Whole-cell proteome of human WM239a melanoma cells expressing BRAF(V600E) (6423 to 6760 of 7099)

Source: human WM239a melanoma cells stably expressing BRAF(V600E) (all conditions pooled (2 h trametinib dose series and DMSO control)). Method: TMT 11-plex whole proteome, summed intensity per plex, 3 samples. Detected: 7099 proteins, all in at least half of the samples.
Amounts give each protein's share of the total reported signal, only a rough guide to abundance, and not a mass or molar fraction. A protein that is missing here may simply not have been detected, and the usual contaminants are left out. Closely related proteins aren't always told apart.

PTPRK Receptor-type tyrosine-protein phosphatase kappa [1.2 ppm]
TMEM120B Transmembrane protein 120B [1.2 ppm, found in 2 of 3]
PAX3 Paired box protein Pax-3 [1.2 ppm]
CMTM3 CKLF-like MARVEL transmembrane domain-containing protein 3 [1.2 ppm]
GID4 Glucose-induced degradation protein 4 homolog [1.2 ppm]
SLC41A3 Solute carrier family 41 member 3 [1.2 ppm]
SH3TC2 SH3 domain and tetratricopeptide repeat-containing protein 2 [1.2 ppm]
SLC39A1 Zinc transporter ZIP1 [1.2 ppm, found in 2 of 3]
METTL21A Protein N-lysine methyltransferase METTL21A [1.2 ppm]
RAB31 Ras-related protein Rab-31 [1.2 ppm]
CAV2 Caveolin-2 [1.2 ppm, found in 2 of 3]
RNF187 E3 ubiquitin-protein ligase RNF187 [1.2 ppm, found in 2 of 3]
DTWD2 tRNA-uridine aminocarboxypropyltransferase 2 [1.2 ppm]
ZNF644 Zinc finger protein 644 [1.2 ppm, found in 2 of 3]
P3H2 Prolyl 3-hydroxylase 2 [1.2 ppm]
LRMDA Leucine-rich melanocyte differentiation-associated protein [1.2 ppm]
GRB10 Growth factor receptor-bound protein 10 [1.2 ppm]
FRA10AC1 Protein FRA10AC1 [1.2 ppm, found in 2 of 3]
ZHX3 Zinc fingers and homeoboxes protein 3 [1.2 ppm]
FAM83D Protein FAM83D [1.2 ppm]
C19orf12 Protein C19orf12 [1.2 ppm]
RHBDD3 Rhomboid domain-containing protein 3 [1.2 ppm]
RAB11FIP2 Rab11 family-interacting protein 2 [1.2 ppm]
SEMA5A Semaphorin-5A [1.2 ppm]
TMEM181 Transmembrane protein 181 [1.2 ppm, found in 2 of 3]
TMEM17 Transmembrane protein 17 [1.2 ppm]
ARL15 ADP-ribosylation factor-like protein 15 [1.1 ppm, found in 2 of 3]
FCHSD1 F-BAR and double SH3 domains protein 1 [1.1 ppm]
BNIP2 BCL2/adenovirus E1B 19 kDa protein-interacting protein 2 [1.1 ppm, found in 2 of 3]
FAM120C Constitutive coactivator of PPAR-gamma-like protein 2 [1.1 ppm, found in 2 of 3]
RUNX2 Runt-related transcription factor 2 [1.1 ppm, found in 2 of 3]
TAB3 TGF-beta-activated kinase 1 and MAP3K7-binding protein 3 [1.1 ppm]
GORAB RAB6-interacting golgin [1.1 ppm]
EFNB1 Ephrin-B1 [1.1 ppm, found in 2 of 3]
ATP8B2 Phospholipid-transporting ATPase ID [1.1 ppm]
GGACT Gamma-glutamylaminecyclotransferase [1.1 ppm, found in 2 of 3]
BRPF3 Bromodomain and PHD finger-containing protein 3 [1.1 ppm]
CAAP1 Caspase activity and apoptosis inhibitor 1 [1.1 ppm]
TSHZ1 Teashirt homolog 1 [1.1 ppm]
APLP2 Amyloid beta precursor like protein 2 [1.1 ppm, found in 2 of 3]
LPL Lipoprotein lipase [1.1 ppm, found in 2 of 3]
CEP76 Centrosomal protein of 76 kDa [1.1 ppm]
DPCD Protein DPCD [1.1 ppm]
ELP4 Elongator complex protein 4 [1.1 ppm, found in 2 of 3]
MTHFR Methylenetetrahydrofolate reductase (NADPH) [1.1 ppm]
WASHC2C WASH complex subunit 2C [1.1 ppm, found in 2 of 3]
CENPE Centromere-associated protein E [1.1 ppm]
PTPRM Receptor-type tyrosine-protein phosphatase mu [1.1 ppm, found in 2 of 3]
GINM1 Glycoprotein integral membrane protein 1 [1.1 ppm]
SKA2 Spindle and kinetochore-associated protein 2 [1.1 ppm, found in 2 of 3]
NRDE2 Nuclear exosome regulator NRDE2 [1.1 ppm]
IFT88 Intraflagellar transport protein 88 homolog [1.1 ppm, found in 2 of 3]
TRIT1 tRNA dimethylallyltransferase [1.1 ppm, found in 2 of 3]
HAUS2 HAUS augmin-like complex subunit 2 [1.1 ppm]
GMEB2 Glucocorticoid modulatory element-binding protein 2 [1.1 ppm, found in 2 of 3]
SULT1A2 Sulfotransferase 1A2 [1.1 ppm]
RDH10 Retinol dehydrogenase 10 [1.1 ppm, found in 2 of 3]
SLC25A30 Kidney mitochondrial carrier protein 1 [1.1 ppm]
PXDC1 PX domain-containing protein 1 [1.1 ppm]
B3GNT2 N-acetyllactosaminide beta-1,3-N-acetylglucosaminyltransferase 2 [1.1 ppm]
TMEM68 DGAT1/2-independent enzyme synthesizing storage lipids [1.1 ppm]
DNAJC14 DnaJ homolog subfamily C member 14 [1.1 ppm]
CASP9 Caspase-9 [1.1 ppm, found in 2 of 3]
PHACTR4 Phosphatase and actin regulator 4 [1.1 ppm, found in 2 of 3]
JMY Junction-mediating and -regulatory protein [1.1 ppm]
ALG13 UDP-N-acetylglucosamine transferase subunit ALG13 [1.1 ppm]
HPS5 BLOC-2 complex member HPS5 [1.1 ppm]
TRPM7 Transient receptor potential cation channel subfamily M member 7 [1.1 ppm]
KLHL11 Kelch-like protein 11 [1.1 ppm]
CYP2U1 Cytochrome P450 2U1 [1.1 ppm, found in 2 of 3]
MTFR1 Mitochondrial fission regulator 1 [1.1 ppm]
RAB4B Ras-related protein Rab-4B [1.1 ppm, found in 2 of 3]
COX18 Cytochrome c oxidase assembly protein COX18, mitochondrial [1.1 ppm]
HTRA1 Serine protease HTRA1 [1.1 ppm]
ZFX/ZFY Zinc finger X-chromosomal protein [1.1 ppm, found in 2 of 3]
DHDDS Dehydrodolichyl diphosphate synthase complex subunit DHDDS [1 ppm]
BAALC Brain and acute leukemia cytoplasmic protein [1 ppm]
POLM DNA-directed DNA/RNA polymerase mu [1 ppm, found in 2 of 3]
NFIB Nuclear factor 1 B-type [1 ppm]
ATP10B Phospholipid-transporting ATPase VB [1 ppm]
ASRGL1 Isoaspartyl peptidase/L-asparaginase [1 ppm]
ARMCX5 Armadillo repeat-containing X-linked protein 5 [1 ppm, found in 2 of 3]
DROSHA Ribonuclease 3 [1 ppm, found in 2 of 3]
ABITRAM Protein Abitram [1 ppm, found in 2 of 3]
RUNX3 Runt-related transcription factor 3 [1 ppm, found in 2 of 3]
TTC3 E3 ubiquitin-protein ligase TTC3 [1 ppm, found in 2 of 3]
PHF8 Histone lysine demethylase PHF8 [1 ppm]
GTSE1 G2 and S phase-expressed protein 1 [1 ppm]
MET Hepatocyte growth factor receptor [1 ppm]
NIPAL3 NIPA-like protein 3 [1 ppm]
DDX12P Putative ATP-dependent DNA helicase DDX12 [1 ppm]
CDCA4 Cell division cycle-associated protein 4 [1 ppm]
CCNL2 Cyclin-L2 [1 ppm]
DPY19L3 Protein C-mannosyl-transferase DPY19L3 [1 ppm, found in 2 of 3]
ARFRP1 ADP-ribosylation factor-related protein 1 [1 ppm, found in 2 of 3]
MAP4K2 Mitogen-activated protein kinase kinase kinase kinase 2 [1 ppm, found in 2 of 3]
HOOK2 Protein Hook homolog 2 [1 ppm, found in 2 of 3]
TBC1D8B TBC1 domain family member 8B [1 ppm]
ALKBH6 Probable RNA/DNA demethylase ALKBH6 [1 ppm, found in 2 of 3]
ABHD4 (Lyso)-N-acylphosphatidylethanolamine lipase [1 ppm, found in 2 of 3]
CSGALNACT1 Chondroitin sulfate N-acetylgalactosaminyltransferase 1 [1 ppm, found in 2 of 3]
MRPL55 Large ribosomal subunit protein mL55 [1 ppm]
HMBOX1 Homeobox-containing protein 1 [1 ppm]
PRKD2 Serine/threonine-protein kinase D2 [1 ppm]
AUH Methylglutaconyl-CoA hydratase, mitochondrial [1 ppm]
TBC1D2B TBC1 domain family member 2B [1 ppm, found in 2 of 3]
EPHB1 Ephrin type-B receptor 1 [1 ppm, found in 2 of 3]
TRPC4AP Short transient receptor potential channel 4-associated protein [1 ppm, found in 2 of 3]
WDR54 WD repeat-containing protein 54 [1 ppm, found in 2 of 3]
HSPBAP1 HSPB1-associated protein 1 [1 ppm, found in 2 of 3]
PRDM10 PR domain zinc finger protein 10 [1 ppm]
ATXN1 Ataxin-1 [1 ppm]
CDCA7L Cell division cycle-associated 7-like protein [1 ppm]
SNX33 Sorting nexin-33 [1 ppm, found in 2 of 3]
DNASE1L1 Deoxyribonuclease-1-like 1 [1 ppm]
GATAD1 GATA zinc finger domain-containing protein 1 [1 ppm, found in 2 of 3]
PTPN3 Tyrosine-protein phosphatase non-receptor type 3 [1 ppm, found in 2 of 3]
ARL5B ADP-ribosylation factor-like protein 5B [1 ppm]
DESI1 Desumoylating isopeptidase 1 [1 ppm, found in 2 of 3]
ESS2 Splicing factor ESS-2 homolog [0.99 ppm]
YAE1 Protein YAE1 homolog [0.99 ppm, found in 2 of 3]
RETREG2 Reticulophagy regulator 2 [0.99 ppm, found in 2 of 3]
FZR1 Fizzy-related protein homolog [0.99 ppm, found in 2 of 3]
DPH1 2-(3-amino-3-carboxypropyl)histidine synthase subunit 1 [0.99 ppm]
PDSS1 All trans-polyprenyl-diphosphate synthase PDSS1 [0.99 ppm]
ZNF280D Zinc finger protein 280D [0.99 ppm]
ARNT Aryl hydrocarbon receptor nuclear translocator [0.98 ppm, found in 2 of 3]
RAB17 Ras-related protein Rab-17 [0.98 ppm]
ATP6V1C2 V-type proton ATPase subunit C 2 [0.98 ppm, found in 2 of 3]
ENC1 Ectoderm-neural cortex protein 1 [0.98 ppm]
GLB1L2 Beta-galactosidase-1-like protein 2 [0.98 ppm]
PDZD8 PDZ domain-containing protein 8 [0.98 ppm, found in 2 of 3]
FAM83G Protein FAM83G [0.98 ppm, found in 2 of 3]
RNF216 E3 ubiquitin-protein ligase RNF216 [0.98 ppm]
CABLES1 CDK5 and ABL1 enzyme substrate 1 [0.98 ppm]
BMPR2 Bone morphogenetic protein receptor type-2 [0.97 ppm, found in 2 of 3]
BLOC1S4 Biogenesis of lysosome-related organelles complex 1 subunit 4 [0.97 ppm]
KDM2B Lysine-specific demethylase 2B [0.97 ppm, found in 2 of 3]
EDEM2 ER degradation-enhancing alpha-mannosidase-like protein 2 [0.97 ppm]
CENPU Centromere protein U [0.96 ppm]
NAT9 Alpha/beta-tubulin-N-acetyltransferase 9 [0.96 ppm]
SH3BP5 SH3 domain-binding protein 5 [0.95 ppm]
VPS13B Intermembrane lipid transfer protein VPS13B [0.95 ppm, found in 2 of 3]
PLK2 Serine/threonine-protein kinase PLK2 [0.95 ppm]
PCDHB8 Protocadherin beta-8 [0.95 ppm, found in 2 of 3]
SAT2 Thialysine N-epsilon-acetyltransferase [0.94 ppm, found in 2 of 3]
MAOA Amine oxidase [flavin-containing] A [0.94 ppm, found in 2 of 3]
NFIA Nuclear factor 1 A-type [0.94 ppm, found in 2 of 3]
TXNDC11 Thioredoxin domain-containing protein 11 [0.94 ppm, found in 2 of 3]
BLTP3A Bridge-like lipid transfer protein family member 3A [0.94 ppm, found in 2 of 3]
GEMIN8 Gem-associated protein 8 [0.93 ppm]
DNAL4 Dynein axonemal light chain 4 [0.93 ppm, found in 2 of 3]
NEMP2 Nuclear envelope integral membrane protein 2 [0.93 ppm]
PARS2 Probable proline--tRNA ligase, mitochondrial [0.93 ppm]
CCDC117 Coiled-coil domain-containing protein 117 [0.93 ppm]
RAD51AP1 RAD51-associated protein 1 [0.92 ppm]
CLK2 Dual specificity protein kinase CLK2 [0.92 ppm, found in 2 of 3]
BHLHE40 Class E basic helix-loop-helix protein 40 [0.92 ppm]
KIF18A Kinesin-like protein KIF18A [0.92 ppm]
L3MBTL2 Lethal(3)malignant brain tumor-like protein 2 [0.92 ppm, found in 2 of 3]
MNT Max-binding protein MNT [0.92 ppm, found in 2 of 3]
KCTD18 BTB/POZ domain-containing protein KCTD18 [0.92 ppm, found in 2 of 3]
TUBGCP6 Gamma-tubulin complex component 6 [0.92 ppm]
VEZT Vezatin [0.92 ppm, found in 2 of 3]
DHRSX Polyprenol dehydrogenase [0.92 ppm]
FER Tyrosine-protein kinase Fer [0.91 ppm, found in 2 of 3]
IFITM3 Interferon-induced transmembrane protein 3 [0.91 ppm]
DBF4 Protein DBF4 homolog A [0.91 ppm]
PAAT ATPase PAAT [0.91 ppm]
SIRT6 NAD-dependent protein deacylase sirtuin-6 [0.9 ppm, found in 2 of 3]
FLNC Filamin-C [0.9 ppm, found in 2 of 3]
SSH2 Protein phosphatase Slingshot homolog 2 [0.9 ppm]
EMB Embigin [0.9 ppm]
CADPS2 Calcium-dependent secretion activator 2 [0.9 ppm]
SH3TC1 SH3 domain and tetratricopeptide repeat-containing protein 1 [0.9 ppm]
AGTPBP1 Cytosolic carboxypeptidase 1 [0.9 ppm, found in 2 of 3]
NME6 Nucleoside diphosphate kinase 6 [0.9 ppm, found in 2 of 3]
INPP4A Inositol polyphosphate-4-phosphatase type I A [0.9 ppm]
ZER1 Protein zer-1 homolog [0.9 ppm, found in 2 of 3]
RCHY1 RING finger and CHY zinc finger domain-containing protein 1 [0.9 ppm, found in 2 of 3]
PUS3 tRNA pseudouridine(38/39) synthase [0.9 ppm, found in 2 of 3]
FASTKD3 FAST kinase domain-containing protein 3, mitochondrial [0.9 ppm, found in 2 of 3]
SLC37A3 Sugar phosphate exchanger 3 [0.89 ppm, found in 2 of 3]
SNX24 Sorting nexin-24 [0.89 ppm]
TMOD1 Tropomodulin-1 [0.89 ppm, found in 2 of 3]
MLXIP MLX-interacting protein [0.89 ppm, found in 2 of 3]
YBEY Endoribonuclease YbeY [0.89 ppm]
NEK4 Serine/threonine-protein kinase Nek4 [0.89 ppm, found in 2 of 3]
GEN1 Flap endonuclease GEN homolog 1 [0.89 ppm, found in 2 of 3]
PLPP2 Phospholipid phosphatase 2 [0.89 ppm]
RFTN1 Raftlin [0.88 ppm]
AP5S1 AP-5 complex subunit sigma-1 [0.88 ppm]
DTX2 Probable E3 ubiquitin-protein ligase DTX2 [0.88 ppm, found in 2 of 3]
GPAM Glycerol-3-phosphate acyltransferase 1, mitochondrial [0.88 ppm, found in 2 of 3]
NKAPD1 Uncharacterized protein NKAPD1 [0.88 ppm, found in 2 of 3]
PTPDC1 Protein tyrosine phosphatase domain-containing protein 1 [0.88 ppm, found in 2 of 3]
RBL1 Retinoblastoma-like protein 1 [0.87 ppm]
NUDT22 Uridine diphosphate glucose pyrophosphatase NUDT22 [0.87 ppm, found in 2 of 3]
TBC1D1 TBC1 domain family member 1 [0.87 ppm, found in 2 of 3]
PALS1 Protein PALS1 [0.87 ppm]
TCEAL9 Transcription elongation factor A protein-like 9 [0.87 ppm, found in 2 of 3]
CDAN1 Codanin-1 [0.86 ppm, found in 2 of 3]
TUT1 Speckle targeted PIP5K1A-regulated poly(A) polymerase [0.86 ppm]
PGAP1 GPI inositol-deacylase [0.86 ppm, found in 2 of 3]
RGP1 RAB6A-GEF complex partner protein 2 [0.86 ppm, found in 2 of 3]
C18orf21 UPF0711 protein C18orf21 [0.86 ppm, found in 2 of 3]
CENPQ Centromere protein Q [0.86 ppm, found in 2 of 3]
AMN1 Protein AMN1 homolog [0.86 ppm]
SH3BP5L SH3 domain-binding protein 5-like [0.85 ppm]
NECTIN1 Nectin-1 [0.85 ppm]
NSUN6 tRNA (cytosine(72)-C(5))-methyltransferase NSUN6 [0.85 ppm, found in 2 of 3]
GLT8D1 Glycosyltransferase 8 domain-containing protein 1 [0.85 ppm]
N4BP2L2 NEDD4-binding protein 2-like 2 [0.85 ppm]
FAM118A Protein FAM118A [0.85 ppm]
MYSM1 Deubiquitinase MYSM1 [0.85 ppm, found in 2 of 3]
LCORL Ligand-dependent nuclear receptor corepressor-like protein [0.84 ppm]
INO80C INO80 complex subunit C [0.84 ppm, found in 2 of 3]
TERF1 Telomeric repeat-binding factor 1 [0.84 ppm, found in 2 of 3]
AMACR Alpha-methylacyl-CoA racemase [0.84 ppm]
UBN2 Ubinuclein-2 [0.84 ppm, found in 2 of 3]
FOXJ3 Forkhead box protein J3 [0.84 ppm]
ZNF292 Zinc finger protein 292 [0.84 ppm]
L3MBTL3 Lethal(3)malignant brain tumor-like protein 3 [0.84 ppm]
KPTN KICSTOR complex protein kaptin [0.84 ppm, found in 2 of 3]
TTC7B Tetratricopeptide repeat protein 7B [0.84 ppm, found in 2 of 3]
TBCK TBC domain-containing protein kinase-like protein [0.83 ppm]
DUS1L tRNA-dihydrouridine(16/17) synthase [NAD(P)(+)]-like [0.83 ppm]
DEF8 Differentially expressed in FDCP 8 homolog [0.83 ppm, found in 2 of 3]
NFKBIE NF-kappa-B inhibitor epsilon [0.83 ppm, found in 2 of 3]
GALNT10 Polypeptide N-acetylgalactosaminyltransferase 10 [0.83 ppm, found in 2 of 3]
PTDSS2 Phosphatidylserine synthase 2 [0.83 ppm, found in 2 of 3]
B4GALT6 Beta-1,4-galactosyltransferase 6 [0.83 ppm, found in 2 of 3]
FERRY3 Ferry endosomal RAB5 effector complex subunit 3 [0.83 ppm, found in 2 of 3]
APBB1 Amyloid beta precursor protein binding family B member 1 [0.83 ppm, found in 2 of 3]
C1orf50 Uncharacterized protein C1orf50 [0.82 ppm, found in 2 of 3]
BAZ2B Bromodomain adjacent to zinc finger domain protein 2B [0.82 ppm]
LPIN1 Phosphatidate phosphatase LPIN1 [0.82 ppm, found in 2 of 3]
PHTF2 Protein PHTF2 [0.82 ppm, found in 2 of 3]
RXRA Retinoic acid receptor RXR-alpha [0.82 ppm, found in 2 of 3]
CENPM Centromere protein M [0.82 ppm]
PLAAT3 Phospholipase A and acyltransferase 3 [0.82 ppm]
RASSF4 Ras association domain-containing protein 4 [0.82 ppm]
TNFAIP8 Tumor necrosis factor alpha-induced protein 8 [0.82 ppm, found in 2 of 3]
SAMD9L Sterile alpha motif domain-containing protein 9-like [0.82 ppm, found in 2 of 3]
SLC7A6 Y+L amino acid transporter 2 [0.82 ppm]
BCL9 B-cell CLL/lymphoma 9 protein [0.81 ppm, found in 2 of 3]
RAB33B Ras-related protein Rab-33B [0.81 ppm]
PUS7L Pseudouridylate synthase PUS7L [0.81 ppm]
KCTD7 BTB/POZ domain-containing protein KCTD7 [0.81 ppm, found in 2 of 3]
GPT2 Alanine aminotransferase 2 [0.81 ppm, found in 2 of 3]
TNRC6A Trinucleotide repeat-containing gene 6A protein [0.8 ppm, found in 2 of 3]
BTN3A2/BTN3A1/BTN3A3 Butyrophilin subfamily 3 member A2 [0.8 ppm, found in 2 of 3]
RNF6 E3 ubiquitin-protein ligase RNF6 [0.8 ppm]
KDM4A Lysine-specific demethylase 4A [0.8 ppm]
MAP3K11 Mitogen-activated protein kinase kinase kinase 11 [0.8 ppm, found in 2 of 3]
HELB DNA helicase B [0.8 ppm, found in 2 of 3]
CNST Consortin [0.79 ppm, found in 2 of 3]
FASTK Fas-activated serine/threonine kinase [0.79 ppm]
SP140L Nuclear body protein SP140-like protein [0.79 ppm, found in 2 of 3]
YJU2B Probable splicing factor YJU2B [0.79 ppm]
INPP5A Inositol polyphosphate-5-phosphatase A [0.79 ppm, found in 2 of 3]
ADGRB1 Adhesion G protein-coupled receptor B1 [0.79 ppm]
AFF1 AF4/FMR2 family member 1 [0.79 ppm, found in 2 of 3]
TMEM167B Protein kish-B [0.78 ppm, found in 2 of 3]
NCR3LG1 Natural cytotoxicity triggering receptor 3 ligand 1 [0.78 ppm]
DPH7 Diphthine methyltransferase [0.78 ppm, found in 2 of 3]
DEPDC5 GATOR1 complex protein DEPDC5 [0.78 ppm]
SCAI Protein SCAI [0.78 ppm, found in 2 of 3]
CERS5 Ceramide synthase 5 [0.78 ppm, found in 2 of 3]
TUT4 Terminal uridylyltransferase 4 [0.77 ppm, found in 2 of 3]
CHKA Choline kinase alpha [0.77 ppm, found in 2 of 3]
CBX2 Chromobox protein homolog 2 [0.77 ppm, found in 2 of 3]
SURF2 Surfeit locus protein 2 [0.77 ppm]
CEP44 Centrosomal protein of 44 kDa [0.76 ppm, found in 2 of 3]
MRS2 Magnesium transporter MRS2 homolog, mitochondrial [0.76 ppm, found in 2 of 3]
USP54 Ubiquitin carboxyl-terminal hydrolase 54 [0.76 ppm, found in 2 of 3]
BNIP3L BCL2/adenovirus E1B 19 kDa protein-interacting protein 3-like [0.76 ppm, found in 2 of 3]
PAM Peptidyl-glycine alpha-amidating monooxygenase [0.76 ppm]
ATP13A2 Polyamine-transporting ATPase 13A2 [0.76 ppm, found in 2 of 3]
KAT5 Histone acetyltransferase KAT5 [0.75 ppm]
COL3A1 Collagen alpha-1(III) chain [0.75 ppm, found in 2 of 3]
TMCO3 Transmembrane and coiled-coil domain-containing protein 3 [0.75 ppm, found in 2 of 3]
THAP4 Peroxynitrite isomerase THAP4 [0.75 ppm]
NTAN1 Protein N-terminal asparagine amidohydrolase [0.75 ppm, found in 2 of 3]
KLHL22 Kelch-like protein 22 [0.74 ppm, found in 2 of 3]
CCSER2 Serine-rich coiled-coil domain-containing protein 2 [0.74 ppm, found in 2 of 3]
CINP Cyclin-dependent kinase 2-interacting protein [0.74 ppm, found in 2 of 3]
RASSF7 Ras association domain-containing protein 7 [0.74 ppm]
SREBF2 Sterol regulatory element-binding protein 2 [0.74 ppm]
SLC29A2 Equilibrative nucleoside transporter 2 [0.74 ppm, found in 2 of 3]
BMPR1A Bone morphogenetic protein receptor type-1A [0.74 ppm]
SLC66A2 Solute carrier family 66 member 2 [0.74 ppm, found in 2 of 3]
RLIM E3 ubiquitin-protein ligase RLIM [0.73 ppm]
SCLT1 Sodium channel and clathrin linker 1 [0.73 ppm]
POMT2 Protein O-mannosyl-transferase 2 [0.73 ppm, found in 2 of 3]
COX15 Heme A synthase COX15 [0.73 ppm, found in 2 of 3]
NEMP1 Nuclear envelope integral membrane protein 1 [0.73 ppm]
MAFK Transcription factor MafK [0.73 ppm, found in 2 of 3]
B4GALT5 Beta-1,4-galactosyltransferase 5 [0.73 ppm, found in 2 of 3]
SGCB Beta-sarcoglycan [0.73 ppm]
PGAP2 Acyltransferase PGAP2 [0.73 ppm]
AP5M1 AP-5 complex subunit mu-1 [0.73 ppm, found in 2 of 3]
ENOSF1 Mitochondrial enolase superfamily member 1 [0.73 ppm]
FGFR1OP2 FGFR1 oncogene partner 2 [0.72 ppm]
LTO1 Protein LTO1 homolog [0.72 ppm, found in 2 of 3]
IFT70B/IFT70A Intraflagellar transport protein 70B [0.72 ppm, found in 2 of 3]
C9orf72 Guanine nucleotide exchange factor C9orf72 [0.72 ppm]
CGREF1 Cell growth regulator with EF hand domain protein 1 [0.72 ppm]
ATF6B Cyclic AMP-dependent transcription factor ATF-6 beta [0.72 ppm, found in 2 of 3]
SLC7A2 Cationic amino acid transporter 2 [0.71 ppm, found in 2 of 3]
NAA80 N-alpha-acetyltransferase 80 [0.71 ppm]
XYLT1 Xylosyltransferase 1 [0.71 ppm]
PRKCZ Protein kinase C zeta type [0.71 ppm, found in 2 of 3]
TRAPPC2B/TRAPPC2 Trafficking protein particle complex subunit 2B [0.71 ppm]
KMT5A N-lysine methyltransferase KMT5A [0.71 ppm, found in 2 of 3]
EXOC3L2 Exocyst complex component 3-like protein 2 [0.71 ppm]
ULK1 Serine/threonine-protein kinase ULK1 [0.7 ppm]
MYO9A Unconventional myosin-IXa [0.7 ppm]
PGM2L1 Glucose 1,6-bisphosphate synthase [0.7 ppm]
ZMYND11 Zinc finger MYND domain-containing protein 11 [0.7 ppm, found in 2 of 3]
MTNAP1 Mitochondrial nucleoid-associated protein 1 [0.7 ppm, found in 2 of 3]
PACC1 Proton-activated chloride channel [0.7 ppm]
SUPT3H Transcription initiation protein SPT3 homolog [0.69 ppm]
FHIT Bis(5'-adenosyl)-triphosphatase [0.69 ppm, found in 2 of 3]
WDR35 WD repeat-containing protein 35 [0.69 ppm, found in 2 of 3]
PDP2 [Pyruvate dehydrogenase [acetyl-transferring]]-phosphatase 2, mitochondrial [0.69 ppm]
MAPK12 Mitogen-activated protein kinase 12 [0.68 ppm]
FHIP1B FHF complex subunit HOOK-interacting protein 1B [0.68 ppm, found in 2 of 3]
EVI5 Ecotropic viral integration site 5 protein homolog [0.68 ppm]
ATP8B1 Phospholipid-transporting ATPase IC [0.68 ppm]
ARHGAP11A Rho GTPase-activating protein 11A [0.68 ppm]
YEATS2 YEATS domain-containing protein 2 [0.68 ppm, found in 2 of 3]
FAM98C Protein FAM98C [0.68 ppm, found in 2 of 3]
TRAF7 E3 ubiquitin-protein ligase TRAF7 [0.67 ppm, found in 2 of 3]
CACUL1 CDK2-associated and cullin domain-containing protein 1 [0.67 ppm, found in 2 of 3]
BEND5 BEN domain-containing protein 5 [0.67 ppm, found in 2 of 3]
ABCG2 Broad substrate specificity ATP-binding cassette transporter ABCG2 [0.67 ppm, found in 2 of 3]
UHRF2 E3 ubiquitin-protein ligase UHRF2 [0.67 ppm, found in 2 of 3]